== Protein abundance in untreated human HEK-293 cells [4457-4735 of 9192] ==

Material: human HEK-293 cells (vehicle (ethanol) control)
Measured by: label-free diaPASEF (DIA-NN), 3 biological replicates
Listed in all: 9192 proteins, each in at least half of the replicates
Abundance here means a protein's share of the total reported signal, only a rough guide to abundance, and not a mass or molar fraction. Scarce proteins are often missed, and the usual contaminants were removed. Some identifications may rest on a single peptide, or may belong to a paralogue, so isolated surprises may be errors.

rank	gene	accession	amount (ppm)
4457	FBXW11	Q9UKB1	34
4458	TMEM161A	Q9NX61	34
4459	TRAPPC6B	Q86SZ2	34
4460	SLC33A1	O00400	34
4461	ITGA5	P08648	34
4462	IPO13	O94829	34
4463	KBTBD11	O94819	34
4464	BAZ2A	Q9UIF9	34
4465	CCNY	Q8ND76	34
4466	DNAJB6	O75190	34
4467	ZNF385A	Q96PM9	34
4468	PDSS2	Q86YH6	34
4469	ETFDH	Q16134	34
4470	ZBTB33	Q86T24	34
4471	CRABP1	P29762	34
4472	RMC1	Q96DM3	34
4473	SYNE2	Q8WXH0	34
4474	FOXP1	Q9H334	34
4475	KYAT1	Q16773	34
4476	TRMT61A	Q96FX7	34
4477	WLS	Q5T9L3	34
4478	NGLY1	Q96IV0	34
4479	OBSL1	O75147	34
4480	F11R	Q9Y624	34
4481	TAF5	Q15542	34
4482	MRPS18C	Q9Y3D5	34
4483	SMG1	Q96Q15	34
4484	MBOAT7	Q96N66	34
4485	COG2	Q14746	34
4486	SCYL1	Q96KG9	34
4487	C19orf47	Q8N9M1	34
4488	PXN	P49023	34
4489	CAMSAP1	Q5T5Y3	34
4490	INSR	P06213	34
4491	PET100	P0DJ07	34
4492	MTIF2	P46199	34
4493	CLEC16A	Q2KHT3	34
4494	LIN9	Q5TKA1	34
4495	CAP2	P40123	34
4496	DNAJB12	Q9NXW2	34
4497	ARL8A	Q96BM9	34
4498	RETREG2	Q8NC44	34
4499	ATRX	P46100	34
4500	CDC25C	P30307	34
4501	KATNB1	Q9BVA0	34
4502	SETD1A	O15047	34
4503	ZMYND8	Q9ULU4	34
4504	UBL7	Q96S82	34
4505	TRAPPC11	Q7Z392	34
4506	TMEM106B	Q9NUM4	34
4507	CYP20A1	Q6UW02	34
4508	RALGAPB	Q86X10	34
4509	POLR3H	Q9Y535	34
4510	FAM53C	Q9NYF3	34
4511	SLC27A4	Q6P1M0	34
4512	OXR1	Q8N573	34
4513	LIG4	P49917	34
4514	SLC30A7	Q8NEW0	34
4515	ARMC8	Q8IUR7	33
4516	SENP1	Q9P0U3	33
4517	TBX15	Q96SF7	33
4518	DCP2	Q8IU60	33
4519	POMK	Q9H5K3	33
4520	PCCA	P05165	33
4521	MIS12	Q9H081	33
4522	QRSL1	Q9H0R6	33
4523	MFHAS1	Q9Y4C4	33
4524	SCAMP4	Q969E2	33
4525	TRIR	Q9BQ61	33
4526	ITGA2	P17301	33
4527	KCT2	Q8NC54	33
4528	CRTC3	Q6UUV7	33
4529	MORF4L2	Q15014	33
4530	SDSL	Q96GA7	33
4531	HIRA	P54198	33
4532	SHPRH	Q149N8	33
4533	GTF2E1	P29083	33
4534	SH2D4A	Q9H788	33
4535	MTMR2	Q13614	33
4536	UNK	Q9C0B0	33
4537	CTDP1	Q9Y5B0	33
4538	PNPLA2	Q96AD5	33
4539	COMMD7	Q86VX2	33
4540	CHMP2B	Q9UQN3	33
4541	SMIM12	Q96EX1	33
4542	NEFL	P07196	33
4543	LEF1	Q9UJU2	33
4544	POLR3D	P05423	33
4545	RPS19BP1	Q86WX3	33
4546	VARS2	Q5ST30	33
4547	SNX18	Q96RF0	33
4548	PARL	Q9H300	33
4549	TAX1BP1	Q86VP1	33
4550	ICMT	O60725	33
4551	SLC6A15	Q9H2J7	33
4552	KDM5C	P41229	33
4553	DMAC2L	Q99766	33
4554	GSKIP	Q9P0R6	33
4555	EML1	O00423	33
4556	RBM6	P78332	33
4557	WDFY1	Q8IWB7	33
4558	KLHL13	Q9P2N7	33
4559	CWC25	Q9NXE8	33
4560	MTG1	Q9BT17	33
4561	TACC1	O75410	33
4562	SMARCA1	P28370	33
4563	PPP6R2	O75170	33
4564	PRAF2	O60831	33
4565	COL2A1	P02458	33
4566	AACS	Q86V21	33
4567	SCPEP1	Q9HB40	33
4568	GATB	O75879	33
4569	TUSC1	Q2TAM9	33
4570	CACTIN	Q8WUQ7	33
4571	FBXL18	Q96ME1	33
4572	FRA10AC1	Q70Z53	33
4573	ABCC1	P33527	33
4574	OSBPL3	Q9H4L5	33
4575	NKAP	Q8N5F7	33
4576	NFKB1	P19838	33
4577	RC3H1	Q5TC82	33
4578	PDE1B	Q01064	33
4579	TAF9B	Q9HBM6	33
4580	CDK17	Q00537	33
4581	SMG8	Q8ND04	33
4582	RSBN1L	Q6PCB5	33
4583	TXNDC15	Q96J42	33
4584	KDM2A	Q9Y2K7	33
4585	VCPIP1	Q96JH7	33
4586	WBP2	Q969T9	33
4587	CCDC93	Q567U6	33
4588	SLC30A9	Q6PML9	33
4589	CHM	P24386	33
4590	STK38	Q15208	33
4591	ANKRD54	Q6NXT1	33
4592	TSSC4	Q9Y5U2	33
4593	GALNT1	Q10472	33
4594	CBR3	O75828	33
4595	NLRX1	Q86UT6	33
4596	ATG4C	Q96DT6	32
4597	MAN2B1	O00754	32
4598	NTAQ1	Q96HA8	32
4599	KLHL22	Q53GT1	32
4600	CDC42BPA	Q5VT25	32
4601	TAF6L	Q9Y6J9	32
4602	ZNF573	Q86YE8	32
4603	AUH	Q13825	32
4604	TAF8	Q7Z7C8	32
4605	CDC42EP4	Q9H3Q1	32
4606	MALSU1	Q96EH3	32
4607	BUD23	O43709	32
4608	SCNM1	Q9BWG6	32
4609	ANKMY2	Q8IV38	32
4610	HOOK3	Q86VS8	32
4611	LUZP1	Q86V48	32
4612	USP28	Q96RU2	32
4613	CCNL1	Q9UK58	32
4614	MANEA	Q5SRI9	32
4615	GTF2E2	P29084	32
4616	F8	P00451	32
4617	CCDC88C	Q9P219	32
4618	BLOC1S5	Q8TDH9	32
4619	GTPBP2	Q9BX10	32
4620	PLEKHA5	Q9HAU0	32
4621	ZKSCAN1	P17029	32
4622	SURF6	O75683	32
4623	TMEM256	Q8N2U0	32
4624	EP400	Q96L91	32
4625	CD320	Q9NPF0	32
4626	HEATR5A	Q86XA9	32
4627	PLA2G4A	P47712	32
4628	ZC3H7A	Q8IWR0	32
4629	BCAM	P50895	32
4630	CHMP6	Q96FZ7	32
4631	TMEM230	Q96A57	32
4632	PIK3C2A	O00443	32
4633	NFKB2	Q00653	32
4634	VPS39	Q96JC1	32
4635	L3MBTL3	Q96JM7	32
4636	EDRF1	Q3B7T1	32
4637	TRABD	Q9H4I3	32
4638	SAMD4B	Q5PRF9	32
4639	ARFGEF3	Q5TH69	32
4640	CHTF18	Q8WVB6	32
4641	COQ9	O75208	32
4642	APP	P05067	32
4643	MAP2K6	P52564	32
4644	RAMAC	Q9BTL3	32
4645	AIRIM	Q9NX04	32
4646	GFER	P55789	32
4647	GLRX	P35754	32
4648	TCF20	Q9UGU0	32
4649	PATL1	Q86TB9	32
4650	QDPR	P09417	32
4651	SNCG	O76070	32
4652	THADA	Q6YHU6	32
4653	MYO1E	Q12965	32
4654	BRAP	Q7Z569	32
4655	SMG5	Q9UPR3	32
4656	GRAMD1A	Q96CP6	32
4657	MED25	Q71SY5	32
4658	MIEN1	Q9BRT3	32
4659	UBE2B	P63146	32
4660	NBAS	A2RRP1	32
4661	FBRS	Q9HAH7	32
4662	AGTRAP	Q6RW13	32
4663	TAB2	Q9NYJ8	32
4664	GPATCH8	Q9UKJ3	32
4665	ALG11	Q2TAA5	32
4666	USP34	Q70CQ2	32
4667	DAXX	Q9UER7	32
4668	DESI2	Q9BSY9	32
4669	POLE2	P56282	32
4670	EXD2	Q9NVH0	32
4671	ARHGEF12	Q9NZN5	32
4672	WDR47	O94967	32
4673	APOOL	Q6UXV4	32
4674	WDR6	Q9NNW5	32
4675	GALT	P07902	32
4676	MCAM	P43121	32
4677	CALCOCO2	Q13137	32
4678	MOCS3	O95396	32
4679	PTPN9	P43378	32
4680	GPT2	Q8TD30	32
4681	MRC2	Q9UBG0	31
4682	TNIK	Q9UKE5	31
4683	MAEA	Q7L5Y9	31
4684	ACSS2	Q9NR19	31
4685	PPP1R2B	Q6NXS1	31
4686	PIP4K2B	P78356	31
4687	MYO9B	Q13459	31
4688	IKBKG	Q9Y6K9	31
4689	PPIL2	Q13356	31
4690	AP3M2	P53677	31
4691	YIPF4	Q9BSR8	31
4692	ELAVL2	Q12926	31
4693	ZNF24	P17028	31
4694	EZH2	Q15910	31
4695	TMEM69	Q5SWH9	31
4696	SAMD1	Q6SPF0	31
4697	LIN54	Q6MZP7	31
4698	JMY	Q8N9B5	31
4699	EDEM3	Q9BZQ6	31
4700	NOL12	Q9UGY1	31
4701	FNDC3A	Q9Y2H6	31
4702	UBR2	Q8IWV8	31
4703	TRIO	O75962	31
4704	ANKRD28	O15084	31
4705	SPPL2A	Q8TCT8	31
4706	LYSMD2	Q8IV50	31
4707	RNF170	Q96K19	31
4708	MED29	Q9NX70	31
4709	MYL1/MYL3	P05976	31
4710	MED22	Q15528	31
4711	SRGAP2	O75044	31
4712	SQLE	Q14534	31
4713	SPG21	Q9NZD8	31
4714	LRCH2	Q5VUJ6	31
4715	ZNF830	Q96NB3	31
4716	FAM118A	Q9NWS6	31
4717	DAGLB	Q8NCG7	31
4718	CXorf38	Q8TB03	31
4719	FBXO28	Q9NVF7	31
4720	TSC1	Q92574	31
4721	TDP1	Q9NUW8	31
4722	TRIM27	P14373	31
4723	DCTN5	Q9BTE1	31
4724	KCTD5	Q9NXV2	31
4725	GALK2	Q01415	31
4726	HDDC3	Q8N4P3	31
4727	OBI1	Q5W0B1	31
4728	ARIH2	O95376	31
4729	SLC39A14	Q15043	31
4730	KDSR	Q06136	31
4731	HERC2	O95714	31
4732	ECSIT	Q9BQ95	31
4733	CAMK2G	Q13555	31
4734	CAMK1D	Q8IU85	31
4735	PTTG1IP	P53801	31